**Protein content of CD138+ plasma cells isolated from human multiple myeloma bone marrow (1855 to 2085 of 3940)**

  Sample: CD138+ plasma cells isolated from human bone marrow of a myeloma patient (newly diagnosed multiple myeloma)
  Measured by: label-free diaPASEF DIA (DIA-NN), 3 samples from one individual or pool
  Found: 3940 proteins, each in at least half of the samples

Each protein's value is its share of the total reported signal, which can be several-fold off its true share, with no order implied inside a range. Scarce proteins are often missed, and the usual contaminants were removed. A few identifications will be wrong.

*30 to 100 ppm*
  AASS
  ACOT8
  ACTL6A
  ADNP
  ADSL
  ALDH16A1
  ALDH7A1
  AP3B1
  APOD
  ARHGAP1
  ARSB
  ATAD1
  ATL2
  BABAM2
  BCAS2
  BCL2L13
  BIN2
  BLVRA
  BZW2
  CAB39
  CAPZA2
  CBX1
  CFL2
  CHAMP1
  CHCHD1
  CMC4
  COA3
  COA6
  COA7
  COMT
  CORO7
  COX18
  CRKL
  CRYZ
  DAD1
  DCTD
  DDI2
  DDX19A
  DDX24
  DDX50
  DHTKD1
  DNAJC11
  DNAJC25
  DOCK8
  DPEP1
  DPP3
  DYNLL2
  EEA1
  EIF2B1
  EIF2B2
  EIF4G2
  EMC3
  ENY2
  EPB41L1
  ESYT2
  ETF1
  EVI2B
  FAHD1
  FCGRT
  FHL1
  FKBP15
  FKBP8
  FLOT2
  FNDC3A
  FOXK1
  FUCA1
  G6PD
  GATM
  GBA1
  GEMIN5
  GET3
  GGCT
  GLB1
  GLRX3
  GNA13
  GNL2
  GNPTG
  GPD2
  HGS
  HMBS
  HMGCL
  HP
  IDE
  IMPDH1
  INPP4A
  IQGAP2
  ISOC1
  ITGA4
  ITPA
  JTB
  KIF2A
  KPNA4
  L2HGDH
  LAMTOR3
  LAMTOR4
  LARP4B
  LCP1
  LGMN
  LMF2
  LSM12
  LSS
  LUC7L
  LYAR
  MAGEC1
  MAP1S
  MAP4
  MARCKS
  MBD1
  MECR
  MRPL17
  MRPL44
  MRPL45
  MRPS11
  MRPS15
  MRPS28
  MTAP
  MTFMT
  MTIF3
  NAA10
  NACA4P
  NAPG
  NCBP1
  NCOA5
  NELFB
  NEMF
  NIFK
  NIT1
  NLN
  NOP16
  NOSIP
  NPEPL1
  NPM3
  NR3C1
  NUDT8
  NUP58
  OXSM
  PAAF1
  PAIP1
  PAXX
  PBRM1
  PCCA
  PCYOX1
  PDXDC1
  PEX11B
  PFKFB2
  PGRMC1
  PITPNA
  PLAA
  PM20D2
  PMM2
  PMVK
  POLR2B
  POLR2H
  PPM1A
  PPP1CB
  PPP1R7
  PPP6R3
  PQBP1
  PRG3
  PRKACB
  PRKCD
  PRPF3
  PSAT1
  PSMD12
  PTCD3
  PTDSS1
  PTGES2
  PTMS
  PTRHD1
  PUM2
  PWP2
  PYCR1
  PYCR2
  RAB9A
  RABL3
  RAE1
  RBM12
  RBM17
  RBM25
  RBM26
  RCC1L
  RMDN1
  RPA2
  RRP9
  RTF1
  S100A10
  SAFB2
  SAP18
  SARDH
  SCAMP3
  SEPHS1
  SERPINA1
  SERPINA3
  SF3A2
  SH3KBP1
  SHPK
  SLC25A42
  SMARCE1
  SNRPC
  SNX1
  SNX6
  SORD
  SRA1
  SRSF11
  TBC1D13
  TBCB
  THNSL1
  THOP1
  TIMM29
  TIMM8B
  TMED1
  TMEM120A
  TMOD3
  TOMM5
  TRIAP1
  TSFM
  TTC38
  TXNRD1
  UBE2O
  UBIAD1
  UBL4A
  UBR4
  VAMP4
  VASP
  VPS13C
  VPS4A
  VPS4B
  VWA8
  WBP11
  YLPM1
  ZFPL1